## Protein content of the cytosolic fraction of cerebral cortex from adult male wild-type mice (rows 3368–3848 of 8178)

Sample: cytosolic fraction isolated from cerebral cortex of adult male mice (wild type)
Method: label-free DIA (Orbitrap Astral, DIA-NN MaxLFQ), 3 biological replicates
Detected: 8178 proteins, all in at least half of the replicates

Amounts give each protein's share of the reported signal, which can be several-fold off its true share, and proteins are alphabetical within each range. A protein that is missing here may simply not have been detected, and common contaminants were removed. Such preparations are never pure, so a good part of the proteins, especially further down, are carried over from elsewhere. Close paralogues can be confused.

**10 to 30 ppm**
gene	accession	name
Abca2	P41234	ATP-binding cassette sub-family A member 2
Abcd3	P55096	ATP-binding cassette sub-family D member 3
Acat3	Acat3	
Ace	P09470	Angiotensin-converting enzyme
Acot8	P58137	Acyl-coenzyme A thioesterase 8
Acsl3	Q9CZW4	Fatty acid CoA ligase Acsl3
Adcy2	Q80TL1	Adenylate cyclase type 2
Adcyap1r1	P70205	Pituitary adenylate cyclase-activating polypeptide type I receptor
Afg3l2	Q8JZQ2	Mitochondrial inner membrane m-AAA protease component AFG3L2
Aida	Q8C4Q6	Axin interactor, dorsalization-associated protein
Akap9	Q70FJ1	A-kinase anchor protein 9
Akt1s1	Q9D1F4	Proline-rich AKT1 substrate 1
Alg1	Q921Q3	Chitobiosyldiphosphodolichol beta-mannosyltransferase
Anapc5	Q8BTZ4	Anaphase-promoting complex subunit 5
Ankrd27	Q3UMR0	Ankyrin repeat domain-containing protein 27
Ankrd29	Ankrd29	
Ankrd50	Ankrd50	
Ap1s2	Q9DB50	AP-1 complex subunit sigma-2
Ap5s1	Q9D742	AP-5 complex subunit sigma-1
Ap5z1	Q3U829	AP-5 complex subunit zeta-1
Apbb1	Q9QXJ1	Amyloid beta precursor protein binding family B member 1
Apod	P51910	Apolipoprotein D
Arfip1	G5E8V9	Arfaptin-1
Arhgap23	Q69ZH9	Rho GTPase-activating protein 23
Arid1b	E9Q4N7	AT-rich interactive domain-containing protein 1B
Arl6ip1	Q9JKW0	ADP-ribosylation factor-like protein 6-interacting protein 1
Armcx2	Q6A058	Armadillo repeat-containing X-linked protein 2
As3mt	Q91WU5	Arsenite methyltransferase
Asap2	Q7SIG6	Arf-GAP with SH3 domain, ANK repeat and PH domain-containing protein 2
Asphd2	Q80VP9	Aspartate beta-hydroxylase domain-containing protein 2
Atad3a	Q925I1	ATPase family AAA domain-containing protein 3A
Atg101	Q9D8Z6	Autophagy-related protein 101
Atl3	Q91YH5	Atlastin-3
B4galnt1	Q09200	Beta-1,4 N-acetylgalactosaminyltransferase 1
Bag1	Q60739	BAG family molecular chaperone regulator 1
Bcl2l13	P59017	Bcl-2-like protein 13
Bltp3b	A2RSJ4	Bridge-like lipid transfer protein family member 3B
Bpnt2	Q80V26	Golgi-resident adenosine 3',5'-bisphosphate 3'-phosphatase
Btaf1	Btaf1	
Ca7	Q9ERQ8	Carbonic anhydrase 7
Cacna1a	P97445	Voltage-dependent P/Q-type calcium channel subunit alpha-1A
Cacna1e	Q61290	Voltage-dependent R-type calcium channel subunit alpha-1E
Cacna2d2	Q6PHS9	Voltage-dependent calcium channel subunit alpha-2/delta-2
Cacnb1	Q8R3Z5	Voltage-dependent L-type calcium channel subunit beta-1
Camsap3	Q80VC9	Calmodulin-regulated spectrin-associated protein 3
Capn5	O08688	Calpain-5
Ccdc136	Q3TVA9	Coiled-coil domain-containing protein 136
Ccdc25	Q78PG9	Coiled-coil domain-containing protein 25
Ccdc47	Q9D024	PAT complex subunit CCDC47
Ccdc9	Q8VC31	Coiled-coil domain-containing protein 9
Ccm2	Q8K2Y9	Cerebral cavernous malformations protein 2 homolog
Ccs	Q9WU84	Copper chaperone for superoxide dismutase
Cd180	Q62192	CD180 antigen
Cd34	Q64314	Hematopoietic progenitor cell antigen CD34
Cd82	P40237	CD82 antigen
Cdc16	Q8R349	Cell division cycle protein 16 homolog
Cdh20	Q9Z0M3	Cadherin-20
Cdk11b	P24788	Cyclin-dependent kinase 11B
Cdk9	Q99J95	Cyclin-dependent kinase 9
Cdv3	Q4VAA2	Protein CDV3
Cers1	P27545	Ceramide synthase 1
Cherp	Q8CGZ0	Calcium homeostasis endoplasmic reticulum protein
Chid1	Q922Q9	Chitinase domain-containing protein 1
Chmp1b2	Q9CQD4	Charged multivesicular body protein 1B2
Chmp6	P0C0A3	Charged multivesicular body protein 6
Cirbp	P60824	Cold-inducible RNA-binding protein
Cisd2	Q9CQB5	CDGSH iron-sulfur domain-containing protein 2
Ckm	P07310	Creatine kinase M-type
Clcn3	P51791	H(+)/Cl(-) exchange transporter 3
Clec16a	Q80U30	Protein CLEC16A
Clip4	Q8CI96	CAP-Gly domain-containing linker protein 4
Cmtm5	Q9D6G9	CKLF-like MARVEL transmembrane domain-containing protein 5
Cnot11	Q9CWN7	CCR4-NOT transcription complex subunit 11
Cnot3	Q8K0V4	CCR4-NOT transcription complex subunit 3
Cnpy3	Q9DAU1	Protein canopy homolog 3
Cnst	Q8CBC4	Consortin
Cntnap4	Q99P47	Contactin-associated protein-like 4
Cobl	Q5NBX1	Protein cordon-bleu
Cog3	Q8CI04	Conserved oligomeric Golgi complex subunit 3
Cog7	Q3UM29	Conserved oligomeric Golgi complex subunit 7
Commd3	Q63829	COMM domain-containing protein 3
Cox7a2	P48771	Cytochrome c oxidase subunit 7A2, mitochondrial
Cox7c	P17665	Cytochrome c oxidase subunit 7C, mitochondrial
Cpeb4	Q7TN98	Cytoplasmic polyadenylation element-binding protein 4
Cpm	Q80V42	Carboxypeptidase M
Crat	P47934	Carnitine O-acetyltransferase
Crtac1	Q8R555	Cartilage acidic protein 1
Csdc2	Q91YQ3	Cold shock domain-containing protein C2
Csk	P41241	Tyrosine-protein kinase CSK
Csmd3	Q80T79	CUB and sushi domain-containing protein 3
Csnk1g1	Q8BTH8	Casein kinase I isoform gamma-1
Ctdp1	Q7TSG2	RNA polymerase II subunit A C-terminal domain phosphatase
Ctnnd1	P30999	Catenin delta-1
Ctps2	P70303	CTP synthase 2
Ctsa	P16675	Lysosomal protective protein
D430041D05Rik	D430041D05Rik	Uncharacterized protein
Dad1	P61804	Dolichyl-diphosphooligosaccharide--protein glycosyltransferase subunit DAD1
Dbt	P53395	Lipoamide acyltransferase component of branched-chain alpha-keto acid dehydrogenase complex, mitochondrial
Dcakd	Q8BHC4	Dephospho-CoA kinase domain-containing protein
Dcun1d2	Q8BZJ7	DCN1-like protein 2
Ddhd1	Q80YA3	Phospholipase DDHD1
Ddx20	Q9JJY4	Probable ATP-dependent RNA helicase DDX20
Decr1	Q9CQ62	2,4-dienoyl-CoA reductase [(3E)-enoyl-CoA-producing], mitochondrial
Dennd10	Q9D8N2	DENN domain-containing protein 10
Dhcr7	O88455	7-dehydrocholesterol reductase
Dhps	Q3TXU5	Deoxyhypusine synthase
Dhrs4	Q99LB2	Dehydrogenase/reductase SDR family member 4
Dhx38	Dhx38	
Diaph2	O70566	Protein diaphanous homolog 2
Dicer1	Q8R418	Endoribonuclease Dicer
Dkc1	Q9ESX5	H/ACA ribonucleoprotein complex subunit DKC1
Dnajb5	O89114	DnaJ homolog subfamily B member 5
Dnajc13	Dnajc13	
Dnajc8	Q6NZB0	DnaJ homolog subfamily C member 8
Dop1a	Q8BL99	Protein DOP1A
Dop1b	Q3UHQ6	Protein DOP1B
Dpcd	Q8BPA8	Protein DPCD
Dr1	Q91WV0	Protein Dr1
Dsp	E9Q557	Desmoplakin
Dynlt3	P56387	Dynein light chain Tctex-type 3
Dyrk1a	Q61214	Dual specificity tyrosine-phosphorylation-regulated kinase 1A
Ebp	P70245	3-beta-hydroxysteroid-Delta(8),Delta(7)-isomerase
Ech1	O35459	Delta(3,5)-Delta(2,4)-dienoyl-CoA isomerase, mitochondrial
Efl1	Q8C0D5	Elongation factor-like GTPase 1
Ehd4	Q9EQP2	EH domain-containing protein 4
Elfn2	Q68FM6	Protein phosphatase 1 regulatory subunit 29
Elmod1	Q3V1U8	ELMO domain-containing protein 1
Emc8	O70378	ER membrane protein complex subunit 8
Endou	Q3V188	Uridylate-specific endoribonuclease
Ensa	P60840	Alpha-endosulfine
Entpd2	O55026	Ectonucleoside triphosphate diphosphohydrolase 2
Evl	P70429	Ena/VASP-like protein
Eya3	P97480	Protein phosphatase EYA3
F13a1	Q8BH61	Coagulation factor XIII A chain
Faim	Q9WUD8	Fas apoptotic inhibitory molecule 1
Fam110b	Q8C739	Protein FAM110B
Fam131b	Q3TY60	Protein FAM131B
Fam171a2	A2A699	Protein FAM171A2
Fam241b	Q9D882	Protein FAM241B
Fam3c	Q91VU0	Protein FAM3C
Fam91a1	Q3UVG3	Protein FAM91A1
Fam98a	Q3TJZ6	Protein FAM98A
Fat1	Fat1	
Fbxo7	Q3U7U3	F-box only protein 7
Fgfr1op2	Q9CRA9	FGFR1 oncogene partner 2 homolog
Fntb	Q8K2I1	Protein farnesyltransferase subunit beta
Gab1	Q9QYY0	GRB2-associated-binding protein 1
Gamt	O35969	Guanidinoacetate N-methyltransferase
Garnl3	Q3V0G7	GTPase-activating Rap/Ran-GAP domain-like protein 3
Gas2l1	Q8JZP9	GAS2-like protein 1
Gatb	Q99JT1	Glutamyl-tRNA(Gln) amidotransferase subunit B, mitochondrial
Gdap2	Q9DBL2	Ganglioside-induced differentiation-associated protein 2
Glb1	P23780	Beta-galactosidase
Gm45837	Gm45837	Phosphodiesterase
Gnai3	Q9DC51	Guanine nucleotide-binding protein G(i) subunit alpha-3
Gng4	P50153	Guanine nucleotide-binding protein G(I)/G(S)/G(O) subunit gamma-4
Golga2	Q921M4	Golgin subfamily A member 2
GOLGA7B	Q9D428	Golgin subfamily A member 7B
Golgb1	Golgb1	
Gosr2	O35166	Golgi SNAP receptor complex member 2
Gpc5	Q8CAL5	Glypican-5
Gps2	Q921N8	G protein pathway suppressor 2
Grcc10	O35127	Protein C10
Gsdme	Q9Z2D3	Gasdermin-E
Gtf2b	P62915	Transcription initiation factor IIB
Gtf2f2	Q8R0A0	General transcription factor IIF subunit 2
Gusb	P12265	Beta-glucuronidase
Gys1	Q9Z1E4	Glycogen [starch] synthase, muscle
H1-2	P15864	Histone H1.2
H1-4	P43274	Histone H1.4
H2bc26/H2bu2	Q8CGP0	Histone H2B type 3-B
Hap1	O35668	Huntingtin-associated protein 1
Hcn1	O88704	Potassium/sodium hyperpolarization-activated cyclic nucleotide-gated channel 1
Hdac5	Q9Z2V6	Histone deacetylase 5
Hddc2	Q3SXD3	5'-deoxynucleotidase HDDC2
Hivep2	Q3UHF7	Transcription factor HIVEP2
Hlcs	Q920N2	Biotin--protein ligase
Hook1	Q8BIL5	Protein Hook homolog 1
Hp1bp3	Q3TEA8	Heterochromatin protein 1-binding protein 3
Hsdl1	Q8BTX9	Inactive hydroxysteroid dehydrogenase-like protein 1
Ica1	P97411	Islet cell autoantigen 1
Ilvbl	Q8BU33	2-hydroxyacyl-CoA lyase 2
Inpp5a	Q7TNC9	Inositol polyphosphate-5-phosphatase A
Ip6k1	Q6PD10	Inositol hexakisphosphate kinase 1
Ipcef1	Q5DU31	Interactor protein for cytohesin exchange factors 1
Iqgap1	Q9JKF1	Ras GTPase-activating-like protein IQGAP1
Irf2bpl	Q8K3X4	Probable E3 ubiquitin-protein ligase IRF2BPL
Irs2	P81122	Insulin receptor substrate 2
Iscu	Q9D7P6	Iron-sulfur cluster assembly enzyme ISCU
Ist1	Q9CX00	IST1 homolog
Itfg1	Q99KW9	T-cell immunomodulatory protein
Itgb2	P11835	Integrin beta-2
Itih4	A6X935	Inter alpha-trypsin inhibitor, heavy chain 4
Itpr3	P70227	Inositol 1,4,5-trisphosphate-gated calcium channel ITPR3
Itsn2	Q9Z0R6	Intersectin-2
Jakmip1	Q8BVL9	Janus kinase and microtubule-interacting protein 1
Jam3	Q9D8B7	Junctional adhesion molecule C
Jph3	Q9ET77	Junctophilin-3
Kcnb2	A6H8H5	Potassium voltage-gated channel subfamily B member 2
Kcnip4	Q6PHZ8	Kv channel-interacting protein 4
Kcnj10	Q9JM63	ATP-sensitive inward rectifier potassium channel 10
Kcnj6	P48542	G protein-activated inward rectifier potassium channel 2
Kcnj9	P48543	G protein-activated inward rectifier potassium channel 3
Kcnk1	O08581	Potassium channel subfamily K member 1
Kcnq2	Q9Z351	Potassium voltage-gated channel subfamily KQT member 2
Keap1	Q9Z2X8	Kelch-like ECH-associated protein 1
Klhl42	Q8BFQ9	Kelch-like protein 42
Kndc1	Q0KK55	Kinase non-catalytic C-lobe domain-containing protein 1
Ksr1	Q61097	Kinase suppressor of Ras 1
Ksr2	Q3UVC0	Kinase suppressor of Ras 2
Lamtor1	Q9CQ22	Ragulator complex protein LAMTOR1
Lgi2	Q8K4Z0	Leucine-rich repeat LGI family member 2
Lman2l	P59481	VIP36-like protein
Lmbrd1	Q8K0B2	Lysosomal cobalamin transport escort protein LMBD1
Lmbrd2	Q8C561	G-protein coupled receptor-associated protein LMBRD2
Lpcat4	Q6NVG1	Lysophospholipid acyltransferase LPCAT4
Lpin2	Q99PI5	Phosphatidate phosphatase LPIN2
Lrfn1	Q2WF71	Leucine-rich repeat and fibronectin type III domain-containing protein 1
Lrrc10b	Lrrc10b	
Lrrfip1	Q3UZ39	Leucine-rich repeat flightless-interacting protein 1
Lrrn1	Q61809	Leucine-rich repeat neuronal protein 1
Lrrtm1	Q8K377	Leucine-rich repeat transmembrane neuronal protein 1
Luc7l	Q9CYI4	Putative RNA-binding protein Luc7-like 1
Luc7l3	Q5SUF2	Luc7-like protein 3
Maged1	Q9QYH6	Melanoma-associated antigen D1
Maged2	Maged2	
Magi1	Q6RHR9	Membrane-associated guanylate kinase, WW and PDZ domain-containing protein 1
Map4k2	Q61161	Mitogen-activated protein kinase kinase kinase kinase 2
Map9	Q3TRR0	Microtubule-associated protein 9
Mapk11	Q9WUI1	Mitogen-activated protein kinase 11
Mef2c	Q8CFN5	Myocyte-specific enhancer factor 2C
Memo1	Q91VH6	Protein MEMO1
Mettl3	Q8C3P7	N(6)-adenosine-methyltransferase catalytic subunit METTL3
Mfn2	Q80U63	Mitofusin-2
Mia3	Q8BI84	Transport and Golgi organization protein 1 homolog
Mib1	Q80SY4	E3 ubiquitin-protein ligase MIB1
Micu3	Q9CTY5	Calcium uptake protein 3, mitochondrial
Mlc1	Q8VHK5	Membrane protein MLC1
Mlst8	Q9DCJ1	Target of rapamycin complex subunit LST8
Mmut	P16332	Methylmalonyl-CoA mutase, mitochondrial
Mob2	Q8VI63	MOB kinase activator 2
Mrps7	Q80X85	Small ribosomal subunit protein uS7m
mt-Nd2	P03893	NADH-ubiquinone oxidoreductase chain 2
Mtrex	Q9CZU3	Exosome RNA helicase MTR4
Mtss2	Q6P9S0	Protein MTSS 2
Mup1	P11588	Major urinary protein 1
Myo1d	Q5SYD0	Unconventional myosin-Id
Myo9a	Q8C170	Unconventional myosin-IXa
Naga	Q9QWR8	Alpha-N-acetylgalactosaminidase
Naprt	Q8CC86	Nicotinate phosphoribosyltransferase
Ncbp2	Q9CQ49	Nuclear cap-binding protein subunit 2
Nckap1l	Q8K1X4	Nck-associated protein 1-like
Ncoa2	Q61026	Nuclear receptor coactivator 2
Ndufa1	O35683	NADH dehydrogenase [ubiquinone] 1 alpha subcomplex subunit 1
Ndufa3	Q9CQ91	NADH dehydrogenase [ubiquinone] 1 alpha subcomplex subunit 3
Ndufb7	Q9CR61	NADH dehydrogenase [ubiquinone] 1 beta subcomplex subunit 7
Necap2	Q9D1J1	Adaptin ear-binding coat-associated protein 2
Nek9	Q8K1R7	Serine/threonine-protein kinase Nek9
Nelfcd	Q922L6	Negative elongation factor D
Nell2	Q61220	Protein kinase C-binding protein NELL2
Nfs1	Q9Z1J3	Cysteine desulfurase
Nkiras1	Q8CEC5	NF-kappa-B inhibitor-interacting Ras-like protein 1
Nlgn4l	B0F2B4	Neuroligin 4-like
Nqo1	Q64669	NAD(P)H dehydrogenase [quinone] 1
Nrf1	Q9WU00	Nuclear respiratory factor 1
Ntng1	Q8R4G0	Netrin-G1
Nudt16	Q6P3D0	U8 snoRNA-decapping enzyme
Nwd2	Q6P5U7	NACHT and WD repeat domain-containing protein 2
Oard1	Q8R5F3	ADP-ribose glycohydrolase OARD1
Ociad1	Q9CRD0	OCIA domain-containing protein 1
Ociad2	Q9D8W7	OCIA domain-containing protein 2
Opa3	Q505D7	Optic atrophy 3 protein homolog
Opalin	Q7M750	Opalin
Osbp2	Q5QNQ6	Oxysterol-binding protein 2
Osbpl9	A2A8Z1	Oxysterol-binding protein-related protein 9
Otud6b	Q8K2H2	Deubiquitinase OTUD6B
Pak1ip1	Q9DCE5	p21-activated protein kinase-interacting protein 1
Pak5	Q8C015	Serine/threonine-protein kinase PAK 5
Palmd	Q9JHU2	Palmdelphin
Pank2	Q7M753	Pantothenate kinase 2, mitochondrial
Paox	Q8C0L6	Peroxisomal N(1)-acetyl-spermine/spermidine oxidase
Papss2	O88428	Bifunctional 3'-phosphoadenosine 5'-phosphosulfate synthase 2
Pcdhga12	Pcdhga12	
Pcdhgc3	Pcdhgc3	
Pcid2	Q8BFV2	PCI domain-containing protein 2
Pck2	Q8BH04	Phosphoenolpyruvate carboxykinase [GTP], mitochondrial
Pcmtd1	P59913	Protein-L-isoaspartate O-methyltransferase domain-containing protein 1
Pcsk1n	Q9QXV0	ProSAAS
Pcsk2	P21661	Neuroendocrine convertase 2
Pde12	Q3TIU4	2',5'-phosphodiesterase 12
Pde5a	Q8CG03	cGMP-specific 3',5'-cyclic phosphodiesterase
Pde8b	E9Q4S1	High affinity cAMP-specific and IBMX-insensitive 3',5'-cyclic phosphodiesterase 8B
Pdk2	Q9JK42	[Pyruvate dehydrogenase (acetyl-transferring)] kinase isozyme 2, mitochondrial
Pdk3	Q922H2	[Pyruvate dehydrogenase (acetyl-transferring)] kinase isozyme 3, mitochondrial
Pdzd8	B9EJ80	PDZ domain-containing protein 8
Pex14	Q9R0A0	Peroxisomal membrane protein PEX14
Pfdn4	Pfdn4	
Phaf1	Q922R1	Phagosome assembly factor 1
Phf5a	P83870	PHD finger-like domain-containing protein 5A
Pi4k2a	Q2TBE6	Phosphatidylinositol 4-kinase type 2-alpha
Pi4kb	Q8BKC8	Phosphatidylinositol 4-kinase beta
Pigk	Q9CXY9	GPI-anchor transamidase
Pigs	Q6PD26	GPI-anchor transamidase component PIGS
Pik3c3	Q6PF93	Phosphatidylinositol 3-kinase catalytic subunit type 3
Pik3cd	O35904	Phosphatidylinositol 4,5-bisphosphate 3-kinase catalytic subunit delta isoform
Pitrm1	Q8K411	Presequence protease, mitochondrial
Pja1	O55176	E3 ubiquitin-protein ligase Praja-1
Pla2g7	Q60963	Platelet-activating factor acetylhydrolase
Plcb4	Plcb4	
Plekha6	Q7TQG1	Pleckstrin homology domain-containing family A member 6
Plxna2	P70207	Plexin-A2
Plxnd1	Q3UH93	Plexin-D1
Pnkd	Q69ZP3	Probable thioesterase PNKD
Pold1	P52431	DNA polymerase delta catalytic subunit
Pomgnt2	Q8BW41	Protein O-linked-mannose beta-1,4-N-acetylglucosaminyltransferase 2
Ppat	Q8CIH9	Amidophosphoribosyltransferase
Ppcs	Q8VDG5	Phosphopantothenate--cysteine ligase
Ppfia2	Q8BSS9	Liprin-alpha-2
Ppp4r4	Q8C0Y0	Serine/threonine-protein phosphatase 4 regulatory subunit 4
Prcp	Q7TMR0	Lysosomal Pro-X carboxypeptidase
Prickle2	Q80Y24	Prickle-like protein 2
Prkaa1	Q5EG47	5'-AMP-activated protein kinase catalytic subunit alpha-1
Prkab2	Q6PAM0	5'-AMP-activated protein kinase subunit beta-2
Prmt3	Q922H1	Protein arginine N-methyltransferase 3
Prmt7	Q922X9	Protein arginine N-methyltransferase 7
Prpf6	Q91YR7	Pre-mRNA-processing factor 6
Prrt3	Q6PE13	Proline-rich transmembrane protein 3
Psmg2	Q9EST4	Proteasome assembly chaperone 2
Ptp4a2	O70274	Protein tyrosine phosphatase type IVA 2
Ptpn12	P35831	Tyrosine-protein phosphatase non-receptor type 12
Ptprg	Q05909	Receptor-type tyrosine-protein phosphatase gamma
Ptprn	Q60673	Receptor-type tyrosine-protein phosphatase-like N
Pycr2	Q922Q4	Pyrroline-5-carboxylate reductase 2
Rab27b	Q99P58	Ras-related protein Rab-27B
Rab28	Q99KL7	Ras-related protein Rab-28
Rab9a	Q9R0M6	Ras-related protein Rab-9A
Ralbp1	Q62172	RalA-binding protein 1
Ranbp6	Q8BIV3	Ran-binding protein 6
Rapgefl1	Q68EF8	Rap guanine nucleotide exchange factor-like 1
Rbm12	Q8R4X3	RNA-binding protein 12
Rbm8a	Q9CWZ3	RNA-binding protein 8A
Rbp4	Q00724	Retinol-binding protein 4
Rdh12	Q8BYK4	Retinol dehydrogenase 12
Reep1	Q8BGH4	Receptor expression-enhancing protein 1
Rem2	Q8VEL9	GTP-binding protein REM 2
Retreg2	Q6NS82	Reticulophagy regulator 2
Rexo2	Q9D8S4	Oligoribonuclease, mitochondrial
Rimbp2	Q80U40	RIMS-binding protein 2
Rmc1	Q8VC42	Regulator of MON1-CCZ1 complex
Rnf11	Q9QYK7	RING finger protein 11
Rnf123	Q5XPI3	E3 ubiquitin-protein ligase RNF123
Rnf220	Q6PDX6	E3 ubiquitin-protein ligase Rnf220
Rnf25	Q9QZR0	E3 ubiquitin-protein ligase RNF25
Rpp30	O88796	Ribonuclease P protein subunit p30
Rras2	P62071	Ras-related protein R-Ras2
Rrm2b	Q6PEE3	Ribonucleoside-diphosphate reductase subunit M2 B
Rtl8b	Rtl8b	
Rtn4rl1	Q8K0S5	Reticulon-4 receptor-like 1
S1pr1	O08530	Sphingosine 1-phosphate receptor 1
Sacs	Q9JLC8	Sacsin
Sash1	P59808	SAM and SH3 domain-containing protein 1
Scp2	P32020	Sterol carrier protein 2
Sec11c	Q9D8V7	Signal peptidase complex catalytic subunit SEC11C
Seh1l	Q8R2U0	Nucleoporin SEH1
Sel1l	Q9Z2G6	Protein sel-1 homolog 1
Sephs2	P97364	Selenide, water dikinase 2
Serpinb8	O08800	Serpin B8
Serpine2	Q07235	Glia-derived nexin
Sfr1	Q8BP27	Swi5-dependent recombination DNA repair protein 1 homolog
Sh2d5	Q8JZW5	SH2 domain-containing protein 5
Sh3pxd2a	O89032	SH3 and PX domain-containing protein 2A
Shmt2	Q9CZN7	Serine hydroxymethyltransferase, mitochondrial
Shoc2	O88520	Leucine-rich repeat protein SHOC-2
Slc12a4	Q9JIS8	Solute carrier family 12 member 4
Slc24a4	Q8CGQ8	Sodium/potassium/calcium exchanger 4
Slc25a51	Q5HZI9	Mitochondrial nicotinamide adenine dinucleotide transporter SLC25A51
Slc30a1	Q60738	Proton-coupled zinc antiporter SLC30A1
Slc44a2	Q8BY89	Choline transporter-like protein 2
Slc4a1ap	Slc4a1ap	
Slc8a3	S4R2P9	Sodium/calcium exchanger 3
Slc9a7	Q8BLV3	Sodium/hydrogen exchanger 7
Slmap	Q3URD3	Sarcolemmal membrane-associated protein
Smad2	Q62432	Mothers against decapentaplegic homolog 2
Smc1a	Q9CU62	Structural maintenance of chromosomes protein 1A
Smu1	Q3UKJ7	WD40 repeat-containing protein SMU1
Snap29	Q9ERB0	Synaptosomal-associated protein 29
Snapin	Q9Z266	SNARE-associated protein Snapin
Snrk	Q8VDU5	SNF-related serine/threonine-protein kinase
Snrpa1	P57784	U2 small nuclear ribonucleoprotein A'
Snx10	Q9CWT3	Sorting nexin-10
Snx16	Q8C080	Sorting nexin-16
Snx32	Q80ZJ7	Sorting nexin-32
Sox10	Q04888	Transcription factor SOX-10
Spata2	Q8K004	Spermatogenesis-associated protein 2
Spata2l	Q8BNN1	Spermatogenesis-associated protein 2-like protein
Sphk2	Q9JIA7	Sphingosine kinase 2
Srp19	Q9D7A6	Signal recognition particle 19 kDa protein
Srsf10	Q9R0U0	Serine/arginine-rich splicing factor 10
Ssr1	Q9CY50	Translocon-associated protein subunit alpha
Ssr3	Q9DCF9	Translocon-associated protein subunit gamma
St3gal5	O88829	Lactosylceramide alpha-2,3-sialyltransferase
Stat1	P42225	Signal transducer and activator of transcription 1
Stat5b	P42232	Signal transducer and activator of transcription 5B
Stmn3	O70166	Stathmin-3
Stn1	Q8K2X3	CST complex subunit STN1
Stt3a	P46978	Dolichyl-diphosphooligosaccharide--protein glycosyltransferase subunit STT3A
Stx4	P70452	Syntaxin-4
Stx5	Q8K1E0	Syntaxin-5
Supt4h1a/Supt4h1b	P63271	Transcription elongation factor SPT4-A
Svop	Q8BFT9	Synaptic vesicle 2-related protein
Swap70	Q6A028	Switch-associated protein 70
Syap1	Q9D5V6	Synapse-associated protein 1
Syt11	Q9R0N3	Synaptotagmin-11
Tacc2	Q9JJG0	Transforming acidic coiled-coil-containing protein 2
Taok2	Q6ZQ29	Serine/threonine-protein kinase TAO2
Tbc1d22a	Q8R5A6	TBC1 domain family member 22A
Tbc1d23	Q8K0F1	TBC1 domain family member 23
Tbc1d5	Q80XQ2	TBC1 domain family member 5
Tbpl1	P62340	TATA box-binding protein-like 1
Tceal6	Tceal6	
Tcf25	Q8R3L2	Ribosome quality control complex subunit TCF25
Ten1	Q9D7K2	CST complex subunit TEN1
Tenm1	Q9WTS4	Teneurin-1
Thnsl1	Q8BH55	Threonine synthase-like 1
Thtpa	Q8JZL3	Thiamine-triphosphatase
Timm50	Q9D880	Mitochondrial import inner membrane translocase subunit TIM50
Timm9	Q9WV98	Mitochondrial import inner membrane translocase subunit Tim9
Tle3	Q08122	Transducin-like enhancer protein 3
Tm9sf3	Q9ET30	Transmembrane 9 superfamily member 3
Tmed4	Q8R1V4	Transmembrane emp24 domain-containing protein 4
Tmem132d	Q76HP3	Transmembrane protein 132D
Tmem163	Q8C996	Transmembrane protein 163
Tmem38a	Q3TMP8	Trimeric intracellular cation channel type A
Tmem65	Q4VAE3	Transmembrane protein 65
Tmem68	Q9D850	DGAT1/2-independent enzyme synthesizing storage lipids
Tmem9b	Q9JJR8	Transmembrane protein 9B
Tpd52l1	O54818	Tumor protein D53
Tprkb	Q8QZZ7	EKC/KEOPS complex subunit Tprkb
Traf3	Q60803	TNF receptor-associated factor 3
Trappc13	Q3TIR1	Trafficking protein particle complex subunit 13
Tsc22d1	P62500	TSC22 domain family protein 1
Ttc39c	Q8VE09	Tetratricopeptide repeat protein 39C
Ttc9	Q3V038	Tetratricopeptide repeat protein 9A
Ttc9c	Q810A3	Tetratricopeptide repeat protein 9C
Ttpal	Q9D3D0	Alpha-tocopherol transfer protein-like
Tusc2	Q9WVF8	Tumor suppressor candidate 2
Tut4	B2RX14	Terminal uridylyltransferase 4
Ubac1	Q8VDI7	Ubiquitin-associated domain-containing protein 1
Ube2b	P63147	Ubiquitin-conjugating enzyme E2 B
Ube2q2	Q8K2Z8	Ubiquitin-conjugating enzyme E2 Q2
Ubr2	Q6WKZ8	E3 ubiquitin-protein ligase UBR2
Ubxn4	Q8VCH8	UBX domain-containing protein 4
Unc45a	Q99KD5	Protein unc-45 homolog A
Unc5a	Q8K1S4	Netrin receptor UNC5A
Uprt	B1AVZ0	Uracil phosphoribosyltransferase homolog
Usp13	Q5BKP2	Ubiquitin carboxyl-terminal hydrolase 13
Usp25	P57080	Ubiquitin carboxyl-terminal hydrolase 25
Usp34	Q6ZQ93	Ubiquitin carboxyl-terminal hydrolase 34
Vars2	Q3U2A8	Valine--tRNA ligase, mitochondrial
Vmp1	Q99KU0	Vacuole membrane protein 1
Vps33b	P59016	Vacuolar protein sorting-associated protein 33B
Washc2	Q6PGL7	WASH complex subunit 2
Wdr41	Q3UDP0	WD repeat-containing protein 41
Wdr5	P61965	WD repeat-containing protein 5
Wdr59	Q8C0M0	GATOR2 complex protein WDR59
Wdr81	Q5ND34	WD repeat-containing protein 81
Wnk1	P83741	Serine/threonine-protein kinase WNK1
Xrn1	P97789	5'-3' exoribonuclease 1
Ybx1	P62960	Y-box-binding protein 1
Yif1b	Q9CX30	Protein YIF1B
Yod1	Q8CB27	Ubiquitin thioesterase OTU1
Zbtb8os	Q505B7	Protein archease
Zftraf1	P0DW87	Zinc finger TRAF-type-containing protein 1
Zfyve1	Q810J8	Zinc finger FYVE domain-containing protein 1
Zfyve19	Q9DAZ9	Abscission/NoCut checkpoint regulator
Zfyve9	Zfyve9	
Znf207	Q9JMD0	BUB3-interacting and GLEBS motif-containing protein ZNF207
Znf622	Q91VY9	Cytoplasmic 60S subunit biogenesis factor ZNF622
Znhit6	Q3UFB2	Box C/D snoRNA protein 1
Zswim8	Q3UHH1	Zinc finger SWIM domain-containing protein 8
Zyx	Q62523	Zyxin